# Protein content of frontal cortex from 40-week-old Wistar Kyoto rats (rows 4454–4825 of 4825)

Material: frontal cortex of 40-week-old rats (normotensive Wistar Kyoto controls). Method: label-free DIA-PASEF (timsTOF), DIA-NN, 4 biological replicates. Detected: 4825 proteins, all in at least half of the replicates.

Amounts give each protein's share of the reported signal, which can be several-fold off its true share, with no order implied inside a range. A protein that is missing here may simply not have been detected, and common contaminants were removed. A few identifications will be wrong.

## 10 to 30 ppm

| gene | protein name |
| --- | --- |
| Abhd1 | Protein ABHD1 |
| Acap3 | Isoform of A0A8I6GJX2, Arf-GAP with coiled-coil, ANK repeat and PH domain-containing protein |
| Adcy3 | Adenylate cyclase type 3 |
| Adra1b | Alpha-1B adrenergic receptor |
| Ap5z1 | Adaptor related protein complex 5 subunit zeta 1 |
| Arhgef28 | Rho guanine nucleotide exchange factor 28 |
| B4gat1 | Beta-1,4-glucuronyltransferase 1 |
| Bicd2 | Isoform of Q496Z1, BICD cargo adaptor 2 |
| Brap | BRCA1 associated protein |
| Ccdc127 | Coiled-coil domain-containing protein 127 |
| Cda | Cytidine deaminase |
| Cdh10 | Cadherin 10 |
| Cep192 | Isoform of A0A8I6A567, Centrosomal protein 192 |
| Cnn2 | Calponin |
| Cnot7 | poly(A)-specific ribonuclease |
| Commd6 | COMM domain containing 6 |
| Cpt1a | Carnitine O-palmitoyltransferase 1, liver isoform |
| Ctdspl | Isoform of M0R4W4, protein-serine/threonine phosphatase |
| Cyth1 | Cytohesin-1 |
| Dcun1d3 | DCN1-like protein 3 |
| Ddrgk1 | Isoform of D3ZAS9, DDRGK domain-containing protein 1 |
| Eif2b4 | Translation initiation factor eIF2B subunit delta |
| Eps15 | Epidermal growth factor receptor pathway substrate 15 |
| Fam185a | Family with sequence similarity 185, member A |
| Fcgrt | IgG receptor FcRn large subunit p51 |
| Fetub | Fetuin-B |
| Flrt3 | Leucine-rich repeat transmembrane protein FLRT3 |
| Gc | Vitamin D-binding protein |
| Gdpgp1 | GDP-D-glucose phosphorylase 1 |
| Gpat4 | Isoform of Q0ZFS7, Glycerol-3-phosphate acyltransferase 4 |
| Grip2 | Glutamate receptor-interacting protein 2 |
| Grk3 | G protein-coupled receptor kinase 3 |
| Grm8 | Metabotropic glutamate receptor 8 |
| Hmgn5 | High mobility group nucleosome-binding domain-containing protein 5 |
| Itpk1 | Isoform of A0A0G2K7L4, Inositol-tetrakisphosphate 1-kinase |
| Kcnj10 | ATP-sensitive inward rectifier potassium channel 10 |
| Larp6 | La ribonucleoprotein 6, translational regulator |
| Lmo7 | Isoform of A0A0G2K8R3, LIM domain 7 |
| Lmtk2 | Isoform of D3ZBH5, Lemur tyrosine kinase 2 |
| LOC679594 | Similar to polyubiquitin |
| Lyn | Tyrosine-protein kinase Lyn |
| Map3k7 | Mitogen-activated protein kinase kinase kinase 7 |
| Mark4 | Isoform of D4A6T9, Microtubule affinity regulating kinase 4 |
| Megf10 | Multiple EGF-like domains 10 |
| Mlip | Muscular LMNA-interacting protein |
| Mrpl48 | Isoform of D3ZDX7, Mitochondrial ribosomal protein L48 |
| Mrpl55 | Isoform of A0A8I5ZK26, Mitochondrial ribosomal protein L55 |
| Mrps24 | Isoform of A9UMV2, Mitochondrial ribosomal protein S24 |
| Msto1 | Misato mitochondrial distribution and morphology regulator 1 |
| Mustn1 | Musculoskeletal embryonic nuclear protein 1 |
| N4bp2l2 | NEDD4-binding protein 2-like 2 |
| Naa80 | N(alpha)-acetyltransferase 80, NatH catalytic subunit |
| Ncstn | Nicastrin |
| Noct | Nocturnin |
| Nos3 | Nitric oxide synthase 3 |
| Nrp2 | Neuropilin-2 |
| Nubpl | Isoform of D3ZFQ3, Nucleotide binding protein-like |
| Nup153 | Nuclear pore complex protein Nup153 |
| Orm1 | Alpha-1-acid glycoprotein |
| Oxnad1 | Isoform of D4A0Y4, Oxidoreductase NAD-binding domain containing 1 |
| Parva | Alpha-parvin |
| Pdcd4 | Programmed cell death protein 4 |
| Pdxdc1 | Isoform of A0A0G2K8S0, Pyridoxal-dependent decarboxylase domain containing 1 |
| Pex11b | Isoform of F7FA09, Peroxisomal biogenesis factor 11 beta |
| Pikfyve | Isoform of D3ZYT8, 1-phosphatidylinositol-3-phosphate 5-kinase |
| Pja1 | Praja ring finger ubiquitin ligase 1 |
| Plekha1 | Pleckstrin homology domain containing A1 |
| Plxnc1 | Plexin C1 |
| Pomgnt2 | Protein O-linked-mannose beta-1,4-N-acetylglucosaminyltransferase 2 |
| Ppp1r16a | Protein phosphatase 1, regulatory subunit 16A |
| Prmt9 | Isoform of D3ZDR5, Protein arginine methyltransferase 9 |
| Ptrh2 | aminoacyl-tRNA hydrolase |
| Rab3ip | Rab-3A-interacting protein |
| Rad50 | DNA repair protein RAD50 |
| Rbm15 | RNA binding motif protein 15 |
| RGD1311744 | Isoform of D4A1U8, Similar to RIKEN cDNA 5830475I06 |
| Rhot2 | Mitochondrial Rho GTPase 2 |
| Rlig1 | Isoform of Q6AXM9, RNA ligase 1 |
| Rnf149 | Ring finger protein 149 |
| Rnf170 | Isoform of A0A8I5ZKY1, E3 ubiquitin-protein ligase RNF170 |
| Rps6ka2 | Isoform of F1M7N7, Ribosomal protein S6 kinase |
| Rskr | Similar to CG14967-PA |
| Rwdd1 | RWD domain-containing protein 1 |
| Serinc1 | Serine incorporator 1 |
| Sf3a2 | Splicing factor 3A subunit 2 |
| Sh3bp5l | Isoform of B2GUX8, SH3 domain-binding protein 5 |
| Slc20a2 | Sodium-dependent phosphate transporter 2 |
| Slc25a27 | Isoform of A0A8I6ALR4, Solute carrier family 25, member 27 |
| Slc7a2 | Cationic amino acid transporter 2 |
| Slc7a5 | Large neutral amino acids transporter small subunit 1 |
| Spast | Isoform of B2RYN7, Spastin |
| Srsf10 | Isoform of A0A8J8XB26, Serine and arginine rich splicing factor 10 |
| Stat5b | Signal transducer and activator of transcription 5B |
| Tapbp | TAP binding protein |
| Tbl1x | Transducin (beta)-like 1 X-linked |
| Tecpr2 | Tectonin beta-propeller repeat containing 2 |
| Tmem63c | Osmosensitive cation channel TMEM63C |
| Tor1a | Torsin-1A |
| Trmt1 | tRNA (guanine(26)-N(2))-dimethyltransferase |
| Ufsp2 | Ufm1-specific protease 2 |
| Vps37b | Isoform of A0A8I6ACY9, VPS37B subunit of ESCRT-I |
| Washc1 | WASH complex subunit 1 |
| Wdr12 | Ribosome biogenesis protein WDR12 |
| Zfand6 | AN1-type zinc finger protein 6 |
| Zfp37 | Zinc finger protein 37 |
| Znfx1 | Zinc finger, NFX1-type containing 1 |

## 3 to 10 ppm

| symbol | protein name |
| --- | --- |
| Aamdc | Adipogenesis associated, Mth938 domain containing |
| Aar2 | Protein AAR2 homolog |
| Aars2 | Alanine--tRNA ligase, mitochondrial |
| Abcb10 | Isoform of Q5FVL8, ATP binding cassette subfamily B member 10 |
| Abcd2 | ATP-binding cassette sub-family D member 2 |
| Abcg3l2 | ATP-binding cassette, subfamily G (WHITE), member 3-like 2 |
| Acsm5 | Acyl-coenzyme A synthetase ACSM5, mitochondrial |
| Adarb1 | Double-stranded RNA-specific editase 1 |
| Adgrb2 | Isoform of D3ZN99, Adhesion G protein-coupled receptor B2 |
| Afap1 | Actin filament-associated protein 1 |
| Akt2 | RAC-beta serine/threonine-protein kinase |
| Ambp | Protein AMBP |
| Ankrd17 | Isoform of A0A8I6AAR9, Ankyrin repeat domain 17 |
| Arhgap12 | Isoform of D3ZDI5, Rho GTPase activating protein 12 |
| Arhgdib | Rho GDP dissociation inhibitor beta |
| Ascc3 | Activating signal cointegrator 1 complex subunit 3 |
| Asic2 | Acid-sensing ion channel 2 |
| Atf2 | Cyclic AMP-dependent transcription factor ATF-2 |
| Atg13 | Isoform of D3ZA45, Autophagy related 13 |
| Atg4c | Isoform of A0A8I5ZXZ8, Cysteine protease |
| Atrnl1 | Attractin like 1 |
| Bag2 | BAG cochaperone 2 |
| Bag4 | BAG cochaperone 4 |
| Blzf1 | Golgin-45 |
| Bud31 | Protein BUD31 homolog |
| C4 | Complement C4 |
| C9 | Complement component C9 |
| Ccdc50 | Coiled-coil domain-containing protein 50 |
| Ccn3 | CCN family member 3 |
| Ccz1 | CCZ1 homolog B, vacuolar protein trafficking and biogenesis associated |
| Cd2bp2 | Cd2 (cytoplasmic tail) binding protein 2 |
| Cep104 | Centrosomal protein of 104 kDa |
| Cep41 | Centrosomal protein of 41 kDa |
| Cfb | Isoform of A0A8J8YKQ8, C3/C5 convertase |
| Chd3 | Isoform of A0A8I6GIY0, DNA helicase |
| Clcn4 | H(+)/Cl(-) exchange transporter 4 |
| Clcn6 | Chloride channel protein |
| Cmc1 | COX assembly mitochondrial protein |
| Cndp1 | Beta-Ala-His dipeptidase |
| Cnot2 | Isoform of A0A8I5Y9U2, CCR4-NOT transcription complex, subunit 2 |
| Cnr1 | Cannabinoid receptor 1 |
| Cobl | Protein cordon-bleu |
| Cobll1 | Isoform of F1M124, Cordon-bleu WH2 repeat protein-like 1 |
| Col12a1 | Isoform of P70560, Collagen type XII alpha 1 chain |
| Cpsf2 | Isoform of D3Z9E6, Cleavage and polyadenylation specificity factor subunit 2 |
| Csrp2 | Cysteine and glycine-rich protein 2 |
| Ctsf | Isoform of Q499S6, Cathepsin F |
| Dcx | Neuronal migration protein doublecortin |
| Ddo | D-aspartate oxidase |
| Dhrs7b | Dehydrogenase/reductase SDR family member 7B |
| Dop1a | DOP1 leucine zipper like protein A |
| Dstyk | Dual serine/threonine and tyrosine protein kinase |
| Dync2h1 | Cytoplasmic dynein 2 heavy chain 1 |
| Egfr | Receptor protein-tyrosine kinase |
| Eif1ad | Probable RNA-binding protein EIF1AD |
| Emd | Emerin |
| Epha7 | Ephrin type-A receptor 7 |
| Erap1 | Endoplasmic reticulum aminopeptidase 1 |
| Exd2 | Exonuclease 3'-5' domain containing 2 |
| F12 | Coagulation factor XII |
| Fam81a | Protein FAM81A |
| Fastkd2 | FAST kinase domain-containing protein 2, mitochondrial |
| Fbxl20 | Isoform of Q9QZH7, F-box and leucine-rich repeat protein 20 |
| Fer | Tyrosine-protein kinase Fer |
| Fez1 | Fasciculation and elongation protein zeta-1 |
| Fgd1 | FYVE, RhoGEF and PH domain containing 1 |
| Fgd2 | FYVE, RhoGEF and PH domain containing 2 |
| Fgfr3 | Isoform of F1LSN4, Fibroblast growth factor receptor |
| Fggy | Isoform of F1LSP9, FGGY carbohydrate kinase domain containing |
| Fkbpl | FK506-binding protein-like |
| Fryl | FRY like transcription coactivator |
| Galc | Galactocerebrosidase |
| Glmn | Isoform of D3ZKQ3, Glomulin, FKBP associated protein |
| Gmppa | Mannose-1-phosphate guanylyltransferase regulatory subunit alpha |
| Golt1b | Golgi transport 1B |
| Gorasp1 | Golgi reassembly-stacking protein 1 |
| Gprasp1 | G-protein coupled receptor-associated sorting protein 1 |
| Gprin3 | Isoform of D3ZF21, GPRIN family member 3 |
| Gpx3 | Glutathione peroxidase 3 |
| Gtpbp6 | GTP binding protein 6 (putative) |
| Hba-a1 | Isoform of P01946, Hemoglobin alpha, adult chain 1 |
| Hdgfl2 | Hepatoma-derived growth factor-related protein 2 |
| Herc2 | HECT-type E3 ubiquitin transferase |
| Hlcs | Holocarboxylase synthetase |
| Hrg | Histidine-rich glycoprotein |
| Icam2 | Intercellular adhesion molecule 2 |
| Igdcc4 | Immunoglobulin superfamily, DCC subclass, member 4 |
| Igfbp4 | Insulin-like growth factor-binding protein 4 |
| Igsf1 | Immunoglobulin superfamily member 1 |
| Il27ra | Isoform of D4A1J3, Paralemmin 3 |
| Inhca | Isoform of A0A8I6AEF9, Similar to RIKEN cDNA 1300017J02 |
| Inpp5d | Phosphatidylinositol 3,4,5-trisphosphate 5-phosphatase 1 |
| Inppl1 | Phosphatidylinositol 3,4,5-trisphosphate 5-phosphatase 2 |
| Ints14 | Integrator complex subunit 14 |
| Isca1 | Iron-sulfur cluster assembly 1 homolog, mitochondrial |
| Itfg2 | Isoform of A0A8I6AHW3, Integrin alpha FG-GAP repeat containing 2 |
| Itgb5 | Isoform of A0A8I6AQL1, Integrin beta |
| Itih2 | Inter-alpha-trypsin inhibitor heavy chain 2 |
| Itih4 | Inter-alpha-trypsin inhibitor heavy chain 4 |
| Jak1 | Isoform of A0A8I6AM23, Tyrosine-protein kinase |
| Jakmip1 | Janus kinase and microtubule-interacting protein 1 |
| Jup | Junction plakoglobin |
| Kcnab3 | Voltage-gated potassium channel subunit beta-3 |
| Kndc1 | Isoform of D4A8Q2, Kinase non-catalytic C-lobe domain containing 1 |
| Kpna4 | Karyopherin subunit alpha 4 |
| Larp4 | La ribonucleoprotein 4 |
| Lbh | Protein LBH |
| Lgi2 | Leucine-rich repeat LGI family, member 2 |
| Lgi4 | Isoform of Q6P2A4, Leucine-rich repeat LGI family, member 4 |
| LOC100360601 | Isoform of P47727, Carbonyl reductase (NADPH) |
| LOC100360940 | Direct IAP-binding protein with low pI |
| LOC100362216 | RIKEN cDNA 2810459M11 gene |
| LOC498555 | Large ribosomal subunit protein P2 |
| LOC679383 | O-phosphoseryl-tRNA(Sec) selenium transferase |
| Lpin2 | Isoform of D3ZYB4, phosphatidate phosphatase |
| Lrrc58 | Leucine rich repeat containing 58 |
| Lyrm9 | LYR motif-containing protein 9 |
| Lyz1 | Lysozyme C-1 |
| Maged1 | Melanoma-associated antigen D1 |
| Man2c1 | Alpha-mannosidase 2C1 |
| Map3k12 | Mitogen-activated protein kinase kinase kinase 12 |
| Mb | Myoglobin |
| Mest | Mesoderm-specific transcript homolog protein |
| Mid1ip1 | Mid1-interacting protein 1 |
| Mmrn2 | Isoform of D4ABX6, Multimerin 2 |
| Mrpl30 | Large ribosomal subunit protein uL30m |
| Mrpl44 | Large ribosomal subunit protein mL44 |
| Mrps9 | Mitochondrial ribosomal protein S9 |
| Msh6 | DNA mismatch repair protein |
| Mtr | Methionine synthase |
| Mtres1 | Mitochondrial transcription rescue factor 1 |
| Mxra8 | Matrix remodeling-associated protein 8 |
| Myo1b | Unconventional myosin-Ib |
| Ncbp1 | Nuclear cap-binding protein subunit 1 |
| Ncbp2 | Nuclear cap-binding protein subunit 2 |
| Neurl4 | Isoform of D4A198, Neuralized E3 ubiquitin protein ligase 4 |
| Ngly1 | Peptide-N(4)-(N-acetyl-beta-glucosaminyl)asparagine amidase |
| Nop16 | Nucleolar protein 16 |
| Notch2 | Neurogenic locus notch homolog protein 2 |
| Npy1r | Neuropeptide Y receptor type 1 |
| Nrbp2 | Nuclear receptor binding protein 2 |
| Nrp1 | Neuropilin-1 |
| Nt5dc2 | 5'-nucleotidase domain-containing protein 2 |
| Ntng2 | Netrin G2 |
| Nubp1 | Cytosolic Fe-S cluster assembly factor NUBP1 |
| Numa1 | Isoform of F1LW91, Nuclear mitotic apparatus protein 1 |
| Nup205 | Isoform of D4A7R3, Nucleoporin 205 |
| Nup35 | Nucleoporin NUP35 |
| Oaf | Out at first protein homolog |
| Odr4 | Isoform of A0A8I6AVP7, Protein odr-4 homolog |
| Osbpl11 | Oxysterol-binding protein |
| Pdcd2l | Programmed cell death 2-like |
| Pdlim3 | PDZ and LIM domain protein 3 |
| Pid1 | Isoform of A0A8I6A692, Phosphotyrosine interaction domain containing 1 |
| Plxdc1 | Plexin domain containing 1 |
| Pnpla6 | Isoform of M0R715, Patatin-like phospholipase domain containing 6 |
| Prkab1 | 5'-AMP-activated protein kinase subunit beta-1 |
| Psmb8 | Proteasome subunit beta type-8 |
| Psmd10 | 26S proteasome non-ATPase regulatory subunit 10 |
| Ptgs2 | Prostaglandin G/H synthase 2 |
| Ptma | Prothymosin alpha |
| Ptms | Parathymosin |
| Ptpn3 | Isoform of F1LQQ5, Tyrosine-protein phosphatase non-receptor type |
| Pxn | Paxillin |
| Rasgrp2 | RAS guanyl-releasing protein 2 |
| Rbck1 | RanBP-type and C3HC4-type zinc finger-containing protein 1 |
| Rbm3 | RNA-binding protein 3 |
| Rbp4 | Retinol-binding protein 4 |
| Rcn3 | Reticulocalbin-3 |
| Reln | Reelin |
| RGD1561149 | Isoform of A0A8I6B5N9, Similar to mKIAA1522 protein |
| Rgs20 | Isoform of G3V716, Regulator of G-protein signaling 20 |
| Rimbp2 | RIMS-binding protein 2 |
| Rims2 | Regulating synaptic membrane exocytosis protein 2 |
| Rmdn1 | Regulator of microtubule dynamics protein 1 |
| Rnf112 | RING finger protein 112 |
| Rnf114 | E3 ubiquitin-protein ligase RNF114 |
| Rnf20 | Isoform of D3ZYQ9, E3 ubiquitin protein ligase |
| Rock1 | Rho-associated protein kinase 1 |
| S100a1 | Protein S100-A1 |
| S1pr5 | Sphingosine 1-phosphate receptor 5 |
| Samd9l1 | Sterile alpha motif domain-containing protein 9-like |
| Sap18 | Histone deacetylase complex subunit SAP18 |
| Sat2 | Spermidine/spermine N1-acetyltransferase family member 2 |
| Scaf8 | SR-related and CTD-associated factor 8 |
| Scrib | Isoform of D3ZWS0, Scribble planar cell polarity protein |
| Sdf2l1 | Stromal cell-derived factor 2-like 1 |
| Sec14l1 | SEC14-like lipid binding 1 |
| Sec24a | Isoform of D3ZZA8, SEC24 homolog A, COPII coat complex component |
| Selenoo | Selenoprotein O |
| Serac1 | Isoform of A0A8I6B543, Serine active site containing 1 |
| Serpine2 | Glia-derived nexin |
| Sfr1 | Swi5-dependent recombination DNA repair protein 1 homolog |
| Sgsm2 | Isoform of A0A0U1RS33, Small G protein signaling modulator 2 |
| Shoc2 | Leucine-rich repeat protein SHOC-2 |
| Slc12a9 | Solute carrier family 12 member 9 |
| Slc16a7 | Monocarboxylate transporter 2 |
| Slc22a23 | Solute carrier family 22 member 23 |
| Slc38a2 | Sodium-coupled neutral amino acid symporter 2 |
| Slc4a1ap | Solute carrier family 4 member 1 adaptor protein |
| Slc7a1 | High affinity cationic amino acid transporter 1 |
| Smarcb1 | Isoform of A0A8J8YH81, SWI/SNF-related matrix-associated actin-dependent regulator of chromatin subfamily B member 1 |
| Smyd2 | N-lysine methyltransferase SMYD2 |
| Snap23 | Synaptosomal-associated protein 23 |
| Snf8 | Vacuolar-sorting protein SNF8 |
| Sowahb | Sosondowah ankyrin repeat domain family member B |
| Spats2 | Isoform of F1LX68, Spermatogenesis associated, serine-rich 2 |
| Spon1 | Spondin-1 |
| Sptlc1 | Serine palmitoyltransferase 1 |
| Srp14 | Signal recognition particle 14 kDa protein |
| Ssu72 | RNA polymerase II subunit A C-terminal domain phosphatase SSU72 |
| Tab3 | Isoform of F1M1D2, TGF-beta activated kinase 1/MAP3K7 binding protein 3 |
| Tbc1d5 | TBC1 domain family, member 5 |
| Tbr1 | T-box brain transcription factor 1 |
| Tcof1 | Isoform of D4A206, Treacle ribosome biogenesis factor 1 |
| Tenm3 | Teneurin transmembrane protein 3 |
| Tex2 | Testis expressed 2 |
| Tfpi | Tissue factor pathway inhibitor |
| Tlk1 | Isoform of A0A0G2K920, Serine/threonine-protein kinase tousled-like 1 |
| Tmcc3 | Isoform of D3ZLE2, Transmembrane and coiled-coil domain family 3 |
| Tmem151a | Transmembrane protein 151A |
| Tmem222 | Transmembrane protein 222 |
| Tmem25 | Isoform of A0A8I6G802, Transmembrane protein 25 |
| Tmlhe | Trimethyllysine dioxygenase, mitochondrial |
| Tmsb10 | Thymosin beta-10 |
| Trappc5 | Trafficking protein particle complex subunit 5 |
| Ttc39c | Tetratricopeptide repeat protein 39C |
| Ttyh2 | Protein tweety homolog |
| Tubgcp4 | Gamma-tubulin complex component |
| Ulk1 | Isoform of D3ZMG0, non-specific serine/threonine protein kinase |
| Ulk3 | Serine/threonine-protein kinase ULK3 |
| Unkl | Isoform of D4A3S7, Unk like zinc finger |
| Upp1 | Uridine phosphorylase |
| Usp13 | Ubiquitin carboxyl-terminal hydrolase |
| Usp39 | Ubiquitin specific peptidase 39 |
| Vps35l | VPS35 endosomal protein-sorting factor-like |
| Washc3 | Isoform of D3ZKX1, WASH complex subunit 3 |
| Wrnip1 | ATPase WRNIP1 |
| Xrcc5 | X-ray repair cross-complementing protein 5 |
| Xrn1 | 5'-3' exoribonuclease 1 |
| Yme1l1 | ATP-dependent zinc metalloprotease YME1L1 |
| Yy2 | Transcription factor YY2 |
| Zc3hc1 | Zc3hc1 protein |
| Zfand1 | Zinc finger AN1-type containing 1 |
| Zng1 | Zinc-regulated GTPase metalloprotein activator 1 |
| Zswim8 | Isoform of A0A8I6B124, Zinc finger, SWIM-type containing 8 |

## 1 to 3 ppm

| gene | name |
| --- | --- |
| Adam9 | ADAM metallopeptidase domain 9 |
| Afmid | Isoform of M0RC77, Kynurenine formamidase |
| Chrm1 | Muscarinic acetylcholine receptor M1 |
| Cog7 | Conserved oligomeric Golgi complex subunit 7 |
| Dhps | Deoxyhypusine synthase |
| Dnajc28 | DnaJ heat shock protein family (Hsp40) member C28 |
| Dusp12 | Dual specificity protein phosphatase 12 |
| Fa2h | Fatty acid 2-hydroxylase |
| Iws1 | Protein IWS1 homolog |
| Kcna1 | Potassium voltage-gated channel subfamily A member 1 |
| Kcnj6 | G protein-activated inward rectifier potassium channel 2 |
| Lrrfip1 | Isoform of Q66HF9, LRR binding FLII interacting protein 1 |
| Mrps6 | Small ribosomal subunit protein bS6m |
| Nfkb1 | Nuclear factor NF-kappa-B p105 subunit |
| Nucks1 | Nuclear ubiquitous casein and cyclin-dependent kinase substrate 1 |
| Nup37 | Isoform of G3V6M8, Nucleoporin 37 |
| Spata2 | Spermatogenesis-associated protein 2 |
| Ss18l1 | Calcium-responsive transcription coactivator |
| Traf3 | TNF receptor-associated factor |
| Ttc33 | Isoform of A0A8I6ANT7, Tetratricopeptide repeat domain 33 |